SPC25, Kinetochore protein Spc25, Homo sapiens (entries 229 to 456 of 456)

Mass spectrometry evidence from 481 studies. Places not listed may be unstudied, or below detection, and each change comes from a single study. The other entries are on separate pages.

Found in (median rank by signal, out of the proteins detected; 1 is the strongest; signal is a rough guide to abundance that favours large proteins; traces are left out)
- iPSC-derived myoblasts — #3700 of 5700 (1 study)
- SD-1 cells — #3800 of 5700 (1 study)
- brain endothelial cells — #4600 of 8500 (1 study)
- OVCAR-3 cells — #4600 of 8700 (2 studies, 4300 to 5000)
- A673 cells — #3800 of 5900 (2 studies, 3300 to 4400)
- cultured cancer cells — #4600 of 8300 (1 study)
- A375 cells — #4200 of 6800 (5 studies, 2900 to 4700)
- Hep3B2.1-7 cells — #4100 of 6600 (1 study)
- PC-3 cells — #4400 of 7500 (4 studies, 2800 to 5000)
- SU.86.86 cells — #4500 of 7900 (1 study)
- mesenchymal stem cells — #4400 of 7500 (1 study)
- fibroblasts (Homo sapiens with Murine respirovirus) — #4400 of 7300 (1 study)
- PLB-985 cells — #3900 of 5900 (1 study)
- HT-29 cells — #4700 of 8300 (4 studies, 3700 to 5200)
- DKFZ-BT40 cells — #3900 of 5600 (1 study)
- OE33 cells — #3800 of 5500 (1 study)
- TEX cells — #4200 of 6800 (1 study)
- PL-21 cells — #3900 of 5700 (1 study)
- NB4 cells — #4000 of 6000 (1 study)
- pericytes — #4200 of 6500 (1 study)
- LS1034 cells — #4600 of 7900 (1 study)
- iPSC-derived cardiomyocytes — #4200 of 6400 (4 studies, 3800 to 5700)
- Ishikawa cells — #4300 of 6800 (1 study)
- GP2d cells — #4400 of 6700 (1 study)
- iPSC-derived cardiac cells — #4400 of 6800 (1 study)
- IMR-90 cells — #4600 of 7500 (1 study)
- aortic endothelial cells — #4900 of 8600 (1 study)
- jejunal enteroids — #4400 of 6700 (1 study)
- 293T cells (Homo sapiens with Severe acute respiratory syndrome coronavirus 2) — #4700 of 7600 (1 study)
- 293T cells — #4700 of 7600 (1 study)
- PEO1 cells — #4300 of 6300 (1 study)
- HFF-1 cells — #4400 of 6500 (2 studies, 2700 to 6100)
- cardiac organoids — #4400 of 6600 (1 study)
- 22Rv1 cells — #4500 of 6600 (2 studies, 4000 to 4900)
- JJN-3 cells — #5100 of 8400 (1 study)
- MCF7 and T47D cells — #4700 of 7400 (1 study)
- MAST109 cells — #5200 of 8700 (1 study)
- mammary xenograft tumor (Homo sapiens with Mus musculus) — #5000 of 8100 (1 study)
- Mast97 cells — #5300 of 8700 (1 study)
- mobilized peripheral blood CD34+ cells — #5200 of 8300 (1 study)
- RKO cells — #4700 of 7000 (3 studies, 4000 to 4900)
- medulloblastoma — #4800 of 7200 (1 study)
- HUVEC — #5300 of 8500 (3 studies, 4000 to 5600)
- NCI-H1568 cells — #4900 of 7200 (1 study)
- H441 cells — #5100 of 7700 (2 studies, 5000 to 5100)
- leukemic stem/progenitor cells — #5100 of 7800 (1 study)
- cholangiocytes — #5000 of 7500 (1 study)
- KBM-7 cells — #5200 of 7500 (1 study)
- D283 Med cells — #5900 of 9600 (1 study)
- SEM cells — #5500 of 8100 (1 study)
- HepG2 cells — #5500 of 8200 (4 studies, 4500 to 5900)
- KCNR cells — #5700 of 8700 (1 study)
- iPSC-derived neural cells — #5700 of 8300 (1 study)
- kidney endothelial cells — #5800 of 8500 (1 study)

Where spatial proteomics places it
- nucleus — U2OS cells, CFBE41o- cells
- centrosome (UniProt gives nucleus and chromosome) — HEK293 cells

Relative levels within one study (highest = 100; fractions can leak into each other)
- MCF7 cells 100, HCC70 cells 82, HCC1954 cells 78, LCC2 cells 76, down to SK-BR-3 cells 43
- HCC1937 cells 100, MDA-MB-468 cells 88, BT-549 cells 74, MDA-MB-231 cells 72, down to SUM185PE cells 39
- HEL92.1.7 cells 100, THP-1 cells 95, UT-7 cells 91, U-937 cells 82, down to ME-1 cells 13
- COR-L24 cells 100, TT cells 47, KYSE-270 cells 26, SU.86.86 cells 23
- U2OS cells 100, RPE1 cells 81, HEK293T cells 40, HCT116 cells 31
- SNU-387 cells 100, PH5CH hepatocytes 89, HLF cells 85, HLE cells 71, down to HepG2 cells 15
- K562 cells 100, A431 cells 72, NCI-H2030 cells 63, LPS141 cells 59, down to SK-MEL-2 cells 32
- Panc 10.05 cells 100, MIA PaCa-2 cells 69, SW1990 cells 65, AsPC-1 cells 61, down to HPAC cells 29
- PH5CH-LTm cells 100, SNU-387 cells 96, PH5CM-LTb1 cells 93, PH5CH cells 85, down to HepG2 cells 14

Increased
- 22Rv1 prostate cancer cells vs benign RWPE-1 cells, both in MEM [human 22Rv1 prostate cancer cells vs human RWPE-1 benign prostate epithelial cells]: 1.6x (n=3)
- EBV infection (7 days) vs uninfected [primary B cells isolated from human peripheral blood and cultured]: 3.1x (n=3)
- bone marrow (immature) reticulocytes vs circulating reticulocytes [human bone marrow reticulocytes vs human circulating reticulocytes isolated from peripheral blood]: 2.8x (n=4)
- COX6B1 knockout vs wild type [human HEK293 cells]: 1.6x (n=3)
- day 11 vs day 7 of culture [human hematopoietic stem cells cultured ex vivo]: 1.8x (n=4)
- PSTK knockout vs wild type [human HT-1080 cells]: 2x (n=5)
- PSTK knockout vs wild type, both treated with BSO [human HT-1080 cells]: 1.9x (n=5)
- MERS-CoV infection (24 h) vs mock [human Huh7 hepatoma cells]: 1.5x (n=3)
- day 2 vs day 0 of neuronal differentiation [H9 human embryonic stem cells differentiating into induced neurons by NGN2 induction]: 1.4x (n=2)
- day 6 vs day 0 of neuronal differentiation [H9 human embryonic stem cells differentiating into induced neurons by NGN2 induction]: 1.4x (n=2)
- ATG12 knockout vs wild type [day-12 induced neurons derived from human H9 embryonic stem cells]: 1.8x (n=3)
- iPSC 201B7 vs parental dermal fibroblasts [human induced pluripotent stem cells 201B7 vs human dermal fibroblasts HDF1388 in culture]: 5.8x (n=3)
- JC polyomavirus infection (day 14) vs mock infection [small extracellular vesicles from the supernatant of human iPSC-derived astrocytes]: quantified only in JCPyV D14 (n=4)
- JC polyomavirus infection (day 21) vs mock infection [small extracellular vesicles from the supernatant of human iPSC-derived astrocytes]: quantified only in JCPyV D21 (n=4)
- JC polyomavirus infection (day 28) vs mock infection [small extracellular vesicles from the supernatant of human iPSC-derived astrocytes]: quantified only in JCPyV D28 (n=4)
- pitavastatin plus GGPP vs pitavastatin alone, in BRAF-inhibitor resistant cells [human K029A melanoma cells]: 1.4x (n=3)
- PUM2 siRNA vs non-targeting siRNA [human KGN granulosa tumor cells]: 2.2x (n=3)
- LNCaP prostate cancer cells vs benign RWPE-1 cells, both in MEM [human LNCaP prostate cancer cells vs human RWPE-1 benign prostate epithelial cells]: 1.6x (n=3)
- squamous cell carcinoma vs adenocarcinoma [early-stage non-small cell lung cancer tumours]: 1.4x (n=32)
- large cell carcinoma vs adenocarcinoma [early-stage non-small cell lung cancer tumours]: 1.5x (n=22)
- large cell neuroendocrine carcinoma vs adenocarcinoma [early-stage non-small cell lung cancer tumours]: 2.1x (n=10)
- STAU1 knockdown vs control [human RD embryonal rhabdomyosarcoma cells]: 1.7x (n=3)
- 48 h after enzymatic dissociation vs undissociated monolayer [human induced pluripotent stem cell-derived retinal pigment epithelium monolayers]: 6.7x (n=3)

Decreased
- 6 Gy irradiation (48 h) vs untreated, in PBRM1 knockout cells [human 1BR3-hTERT immortalized fibroblasts]: 1.9x (n=2)
- dBET6-resistant vs parental [human A1847 ovarian cancer cells]: 3.1x (n=4)
- thalidomide-degrader-resistant vs parental [human A1847 ovarian cancer cells]: 2.6x (n=4)
- riboflavin-deficient vs 1 µM riboflavin medium, 144 h [human A375 melanoma cells]: 1.8x (n=5)
- CR-1-31-B (10 nM, 36 h) vs DMSO [human A375 melanoma cells]: 2.5x (n=4)
- CR-1-31-B (10 nM, 36 h) vs DMSO [BRAF-inhibitor-resistant human A375R melanoma cells selected with PLX4032]: 2.1x (n=4)
- RTCB knockout vs non-targeting control, both pre-treated with interferon alpha [human A549 lung adenocarcinoma cells pre-treated with interferon alpha]: 1.6x (n=4)
- bleomycin (60 ug/mL, 72 h) vs DMSO control [human A549 lung adenocarcinoma cells]: quantified only in DMSO control (n=5)
- cisplatin vs dimethylformamide vehicle [human A549 lung carcinoma cells]: 1.6x (n=5)
- tubercidin vs DMSO, SARS-CoV-2 infected [human A549-ACE2 cells]: 1.9x (n=4)
- doxycycline-induced EWSR1-FLI1 knockdown vs untreated [human A673 Ewing sarcoma cells with doxycycline-inducible EWSR1-FLI1 shRNA]: 2x (n=3)
- LPS (24 h) vs untreated [differentiated polarized monolayers of human ARPE-19 cells]: 1.7x (n=3)
- 20 µM E2 vs untreated [human BT474 breast cancer cells]: 2.4x (n=4)
- ancestral SARS-CoV-2 (7 days) vs UV-inactivated ancestral virus [human Calu-3 lung adenocarcinoma cells]: 1.3x (n=3)
- tazemetostat vs DMSO, wild-type HIV-1 infection [human CD4+ T cells infected in vitro with wild-type HIV-1]: 2.5x (n=6)
- doxycycline-induced EWSR1-FLI1 knockdown vs untreated [human CHLA-10 Ewing sarcoma cells with doxycycline-inducible EWSR1-FLI1 shRNA]: 1.5x (n=3)
- covalent PIN1 inhibitor CL41 vs DMSO [cultured human cells]: 1.4x (n=2)
- FBL knockdown vs scrambled control, 96 h [cultured human cells]: 1.3x (n=3)
- embryoid body differentiation vs undifferentiated stem cells [embryoid bodies differentiated from human HS980 embryonic stem cells vs human HS980 embryonic stem cells]: 1.3x (n=3)
- doxycycline-induced EWSR1-FLI1 knockdown vs untreated [human EW-22 Ewing sarcoma cells with doxycycline-inducible EWSR1-FLI1 shRNA]: 3.1x (n=3)
- doxycycline-induced EWSR1-ERG knockdown vs untreated [human EW-3 Ewing sarcoma cells with doxycycline-inducible EWSR1-ERG shRNA]: 2.3x (n=3)
- HSV-1 infection 36 h vs 0 h [human gingival fibroblasts cultured in vitro]: 1.5x (n=3)
- HSV-1 infection 72 h vs 0 h [human gingival fibroblasts cultured in vitro]: 1.7x (n=3)
- 5 µM FRB44 vs untreated [patient-derived GNS166 glioma stem cells cultured as adherent neural stem cell cultures]: 1.9x (n=4)
- 5 µM FRB56 vs untreated [patient-derived GNS166 glioma stem cells cultured as adherent neural stem cell cultures]: 1.7x (n=4)
- YRDC knockdown vs control knockdown, both in high threonine medium [human GSC456 glioblastoma stem cells]: 2.1x (n=4)
- NUP58 hypomorphic mutant clones vs empty vector control, both early passage [human HAP1 cells]: 1.5x (n=3)
- auxin-induced UPF1 depletion (24 h) vs DMSO [human HCT116 cells with auxin-inducible degron-tagged UPF1]: 1.6x (n=4)
- MRPS27 knockout vs wild type [human HEK293 cells]: 1.6x (n=4)
- HA-tagged Orf9b expression vs mock, in TOM70 knockdown cells [human HEK293 cells grown on galactose medium]: quantified only in KD mock (n=4)
- BI03058451 (1 µM, 24 h) vs DMSO [human HEK293 cells]: 1.4x (n=3)
- cycloheximide (100 µg/ml, 24 h) vs DMSO [human HEK293 cells]: 1.5x (n=3)
- CC-885 (1 µM, 24 h) vs DMSO [human HEK293 cells]: 1.4x (n=3)
- hypoxia (1% O2, 1 week) vs normoxia (21% O2) [human HEK293 wild-type cells]: 2.5x (n=3)
- chronic heat stress 39 °C for 1 day vs 37 °C, Hsp90α knockout [human HEK293T cells]: 1.6x (n=3)
- chronic heat stress 39 °C for 1 day vs 37 °C, Hsp90β knockout [human HEK293T cells]: 1.6x (n=3)
- vaccinia virus 18 h vs 18 h mock [human HFFF-TERT fibroblasts]: 1.3x (n=3)
- narciclasine (24 h) vs DMSO [human HMC3 microglial cells]: 1.8x (n=3)
- Torin2 (24 h) vs DMSO [human HMC3 microglial cells]: 2x (n=3)
- miR-940 overexpression vs control pre-miR transfection [human HT-1080 fibrosarcoma cells]: 2.3x (n=4)
- RSL3 vs vehicle (DMSO) [human HT-1080 fibrosarcoma cells]: 1.4x (n=3)
- PHD2 and GSTP1 double knockout vs control [human HT29 colorectal cancer cells]: 2.5x (n=3)
- ionizing radiation-induced senescence vs proliferating cells [human hTERT RPE-1 retinal pigment epithelial cells]: 3.2x (n=4)
- replicative senescent vs proliferative [NP-40-insoluble fraction of human IMR90 lung fibroblasts]: 2x (n=4)
- replicative senescent vs proliferative, both ATP-supplemented [NP-40-insoluble fraction of human IMR90 lung fibroblasts]: 2.4x (n=4)
- replicative senescent vs proliferative [NP-40-soluble fraction of human IMR90 lung fibroblasts]: 2.5x (n=4)
- replicative senescent vs proliferative, both ATP-supplemented [NP-40-soluble fraction of human IMR90 lung fibroblasts]: 2.1x (n=4)
- replicative senescent vs proliferative [total lysate of human IMR90 lung fibroblasts]: 2.4x (n=4)
- Inflachromene (5 days) vs untreated [proliferative early-passage human IMR90 lung fibroblasts]: quantified only in untreated (n=3)
- serum starvation (0.01% FBS, 1 day) vs complete medium [proliferative early-passage human IMR90 lung fibroblasts]: 5.6x (n=3)
- replicative senescence vs proliferative cells [human IMR90 lung fibroblasts]: 1.9x (n=4)
- replicative senescence vs proliferative [human IMR90 lung fibroblasts]: 1.6x (n=4)
- induced hepatocytes vs iPSCs, both control [induced hepatocytes differentiated from human iPSCs in culture vs human induced pluripotent stem cells]: quantified only in iPSC control (n=5)
- day 14 of neuronal induction vs undifferentiated iPSCs [human iPSC-derived cells carrying doxycycline-inducible NGN2, cultured feeder-free]: 3.1x (n=3)
- day 60 vs day 5 of maturation, wild type [human iPSC-derived cardiomyocytes]: 4.7x (n=3)
- day 60 vs day 5 of maturation, cTnC D65A mutant [human iPSC-derived cardiomyocytes]: 3.5x (n=3)
- day 17 of differentiation vs day 0 [human induced pluripotent stem cells differentiated into keratinocytes in culture]: 2.2x (n=5)
- day 7 of neuronal differentiation vs undifferentiated iPSCs [human KOLF2.1J iPSCs differentiated into neurons in culture]: 7.1x (n=5)
- day 10 of neuronal differentiation vs undifferentiated iPSCs [human KOLF2.1J iPSCs differentiated into neurons in culture]: quantified only in day 0 (n=5)
- day 14 of neuronal differentiation vs undifferentiated iPSCs [human KOLF2.1J iPSCs differentiated into neurons in culture]: quantified only in day 0 (n=5)
- day 21 of neuronal differentiation vs undifferentiated iPSCs [human KOLF2.1J iPSCs differentiated into neurons in culture]: quantified only in day 0 (n=5)
- day 5 vs day 0 of doxycycline-induced NGN3 differentiation [human NGN3-inducible iPSC-derived neurons (NGN3m line) differentiated in culture]: 2.1x (n=3)
- day 5 vs day 3 of doxycycline-induced NGN3 differentiation [human NGN3-inducible iPSC-derived neurons (NGN3m line) differentiated in culture]: 2.1x (n=3)
- day 4 of differentiation vs day 0 iPSCs [human Ff-I01 iPSCs differentiated into hepatocyte-like cells in 2D culture]: 2x (n=2)
- day 7 of differentiation vs day 0 iPSCs [human Ff-I01 iPSCs differentiated into hepatocyte-like cells in 2D culture]: 2.8x (n=3)
- day 9 of differentiation vs day 0 iPSCs [human Ff-I01 iPSCs differentiated into hepatocyte-like cells in 2D culture]: 2.2x (n=3)
- day 11 of differentiation vs day 0 iPSCs [human Ff-I01 iPSCs differentiated into hepatocyte-like cells in 2D culture]: 2.9x (n=3); this study has 3 more such comparisons
- apical-out suspension culture vs Matrigel culture, both in differentiation medium for 6 days [human jejunal enteroids derived from adult stem cells]: quantified only in Matrigel enteroids (n=4)
- CTL019 CAR-T cells (3 days) vs no CAR-T cells, non-targeting control [human JeKo-1 mantle cell lymphoma cells with CRISPR activation]: 2x (n=3)
- erdafitinib-resistant vs parental [human JMSU1 bladder cancer cells]: 1.7x (n=3)
- pitavastatin (24 h) vs DMSO, in BRAF-inhibitor resistant cells [human K029A melanoma cells]: 1.5x (n=3)
- PMA vs untreated, in SNORD91A-inactivated cells [human K562 cells with SNORD91A gene inactivated]: 1.8x (n=4)
- hypoxia (1% O2, 48 h) vs normoxia at day 20 [iPSC-derived kidney organoids at day 20 of differentiation]: 1.5x (n=4)
- differentiation day 1 (24 h) vs proliferating myoblasts (day -1) [immortalized human KM155C25 skeletal muscle satellite cells]: 1.5x (n=3)
- differentiation day 2 (48 h) vs proliferating myoblasts (day -1) [immortalized human KM155C25 skeletal muscle satellite cells]: 2.4x (n=3)
- differentiation day 3 (72 h) vs proliferating myoblasts (day -1) [immortalized human KM155C25 skeletal muscle satellite cells]: 3.2x (n=3)
- differentiation day 4 (96 h) vs proliferating myoblasts (day -1) [immortalized human KM155C25 skeletal muscle satellite cells]: 3.8x (n=3)
- 10 nM R1881 vs ethanol vehicle [human LNCaP cells grown in charcoal-stripped serum medium]: quantified only in vehicle (n=3)
- compound T (48 h) vs DMSO [human LNCaP cells]: 1.8x (n=3)
- FGF2 (24 h) vs control [human MCF-7 breast cancer cells]: 1.7x (n=3)
- FGF4 (24 h) vs control [human MCF-7 breast cancer cells]: 2.4x (n=3)
- STARD7 shRNA knockdown vs control shRNA [human MCF7 breast cancer cells]: 2.2x (n=3)
- tamoxifen-resistant (TAMR) vs parental, both serum-starved and unstimulated [human MCF7 breast cancer cells]: 2.6x (n=3)
- palbociclib (7 days) vs DMSO, in serum-containing medium [human MDA-MB-231 breast cancer cells]: 3.6x (n=2)
- palbociclib (7 days) vs DMSO, serum-free medium for the last 24 h [human MDA-MB-231 breast cancer cells]: 3.6x (n=3)
- Plasmax vs DMEM culture medium [human MDA-MB-231BR breast cancer cells]: quantified only in DMEM (n=3)
- doxycycline-induced CTTN knockdown vs uninduced [Mel-167 circulating melanoma tumor cell line with doxycycline-inducible CTTN shRNA]: 2.4x (n=3)
- doxycycline-induced EWSR1-FLI1 knockdown vs untreated [human MHH-ES-1 Ewing sarcoma cells with doxycycline-inducible EWSR1-FLI1 shRNA]: 2x (n=3)
- palbociclib (24 h) vs DMSO [human MM.1S multiple myeloma cells]: 1.5x (n=2)
- YKL-06-102 (24 h) vs DMSO [human MM.1S multiple myeloma cells]: 1.3x (n=2)
- crenolanib plus HPI-1 combination vs DMSO control [human MOLM-14 acute myeloid leukemia cells]: 1.6x (n=3)
- day 10 vs day 1 of differentiation, without IGF1 [primary human myotubes differentiated in culture from skeletal muscle myoblasts in serum-free medium]: quantified only in -IGF1 day 1 (n=4)
- day 10 vs day 1 of differentiation, with IGF1 [primary human myotubes differentiated in culture from skeletal muscle myoblasts in serum-free medium]: quantified only in +IGF1 day 1 (n=4)
- IFN-γ (48 h) vs no IFN-γ, both with PTP4A1 siRNA [human NCI-H1944 lung adenocarcinoma cells]: 1.6x (n=3)
- doxycycline-induced CDS2 knockout vs DMSO vehicle [human OMM2.5 uveal melanoma cells expressing Cas9 with a doxycycline-inducible CDS2 sgRNA]: 2.8x (n=3)
- re-adherent cells vs spheroids [human epithelial ovarian cancer cells]: 1.5x (n=3)
- RMC-7977 (168 h) vs DMSO [human PANC-1 pancreatic cancer cells]: 1.6x (n=3)
- sotorasib (5 days) vs DMSO [human pancreatic ductal adenocarcinoma cells]: 1.9x (n=3)
- day 59 duct-like organoids vs day 13 pancreatic progenitors [pancreatic cells differentiated in vitro from human embryonic stem cell line HUES8]: 3.4x (n=3)
- 500 nM brequinar (7 days) vs DMSO [human PaTu-8902 pancreatic cancer cells]: 1.4x (n=3)
- 5 uM brequinar (7 days) vs DMSO [human PaTu-8902 pancreatic cancer cells]: 1.7x (n=3)
- compound T (48 h) vs DMSO [human PC3 cells]: 2.2x (n=3)
- retinoic acid (7 days) vs vehicle [human SH-SY5Y neuroblastoma cells]: quantified only in vehicle 7 d (n=3)
- retinoic acid then retinoic acid plus TPA in 10% FBS for 6 days vs undifferentiated [human SH-SY5Y neuroblastoma cells]: 2.4x (n=3)
- differentiation for 10 days vs undifferentiated, wild type [human SH-SY5Y neuroblastoma cells]: 15x (n=3)
- CDS2 knockout vs control sgRNA [human SK-MEL-2 melanoma cells]: 1.5x (n=4)
- VZV infection (22 h) vs uninfected [human SK-N-BE2 neuroblastoma cells]: 1.6x (n=4)
- hypoxia vs normoxia, both at pH 6.4 [human SW1222 colorectal cancer cells]: 1.8x (n=3)
- acidic pH 6.4 vs pH 7.4, both in hypoxia [human SW1222 colorectal cancer cells]: 2.4x (n=3)
- SW620 vs SW480 cells [human SW620 colorectal adenocarcinoma cells vs human SW480 colorectal adenocarcinoma cells]: 1.6x (n=3)
- chronic vs acute stimulation at day 6 [in vitro stimulated primary human T cells]: 2.1x (n=3)
- chronic vs acute stimulation at day 8 [in vitro stimulated primary human T cells]: 1.8x (n=3)
- day 90 vs day 60 [intact dorsal forebrain-enriched telencephalic organoids grown from human H9 embryonic stem cells]: 1.4x (n=3)
- Semliki Forest virus infection vs mock [human THP-1 cells]: 1.7x (n=4)
- TNF plus cycloheximide (24 h) vs before treatment [culture supernatant of human THP-1 cells]: 2.4x (n=4)
- 1 mM glyoxal (48 h) vs untreated [primary human umbilical vein endothelial cells (HUVEC)]: 2.2x (n=4)
- TBXT-inhibiting DARPin D4 vs control DARPin E3_5, both with non-targeting sgRNA [human UM-Chor1 chordoma cells expressing Cas9]: 1.8x (n=3)
- TBXT-inhibiting DARPin D4 vs control DARPin E3_5, both with IGFBP3 knockout [human UM-Chor1 chordoma cells expressing Cas9]: 2.7x (n=3)
- 100 mM ethanol for 48 h vs untreated [human VL-17A cells (HepG2 derivative overexpressing alcohol dehydrogenase and CYP2E1)]: 2.1x (n=5)
- TA shRNA knockdown vs no knockdown, both with doxycycline for 9 days [human WaGa Merkel cell carcinoma cells]: quantified only in control (n=3)
- etoposide-resistant WERI-ETOR vs parental WERI-RB1 [human WERI-RB1 retinoblastoma cells]: 1.7x (n=5)
- aging vs control [human WI-38 fibroblast cells]: 14x

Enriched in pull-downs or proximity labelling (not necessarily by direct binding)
- FLAG-AK2 pull-down vs empty vector pull-down, both SDA crosslinked in cells [anti-FLAG pull-downs from human 293 cells transfected with FLAG-AK2 vs anti-FLAG pull-downs from human 293 cells transfected with empty vector]: 2.3x (n=3)
- BirA*Flag-tLT330 pull-down vs BirA*Flag alone [streptavidin pull-downs from human HEK293 cells]: 11x (n=3)
- APEX2-HspB2 with equimolar HspB3 vs APEX2-NLS control [streptavidin pull-downs of biotinylated proteins from human HEK293T cells]: 2.6x (n=2)
- Af1521 beads vs empty beads, with wild-type PARP14 expressed [Af1521 macrodomain pull-downs from human HEK293T cells expressing YFP-PARP14 vs empty control-bead pull-downs from human HEK293T cells expressing YFP-PARP14]: quantified only in WT Af1521 (n=5, technical repeats)

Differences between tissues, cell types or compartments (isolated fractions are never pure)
- fibroblasts vs iPSCs [Homo sapiens]: 1.6x higher (n=3)
- foreskin fibroblasts vs H9 embryonic stem cells [Homo sapiens]: 1.4x lower (n=3)
- immortalized HCMEC/D3 cells vs primary HBMVEC [Homo sapiens]: 1.7x higher (n=3)
- HCT116 vs HCT15 cells, both with BSA vehicle [Homo sapiens]: 1.6x higher (n=6)
- nuclear fraction vs cytoplasmic fraction [Homo sapiens HEK293F cells]: 2.6x lower (n=4)
- HepG2 cells vs PH5CH hepatocytes [Homo sapiens]: 6.2x lower (n=3)
- Huh-7 Lunet hepatoma cells vs HEK293 cells [Homo sapiens]: 2.1x lower (n=4)
- HUVECs vs iPSCs [Homo sapiens]: quantified only in iPSC (n=3)
- nucleus vs cytosol [human neural stem cells]: 1.7x lower (n=4)
- hSYN1::dTomato+ neurons vs SOX2::EGFP+ progenitors at day 40 [Homo sapiens]: 2x lower (n=3)
- hSYN1::dTomato+ neurons vs SOX2::EGFP+ progenitors at day 60 [Homo sapiens]: 4x lower (n=3)
- hSYN1::dTomato+ neurons vs SOX2::EGFP+ progenitors at day 90 [Homo sapiens]: 3.8x lower (n=3)
- hSYN1::dTomato+ neurons vs SOX2::EGFP+ progenitors at day 120 [Homo sapiens]: 6.2x lower (n=3)

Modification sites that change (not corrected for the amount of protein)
- K122 ubiquitination (GlyGly-Lys) (Q9HBM1): SARS-CoV-2 infection (24 h) vs mock [human A549-ACE2 cells]: 1.9x lower (n=4)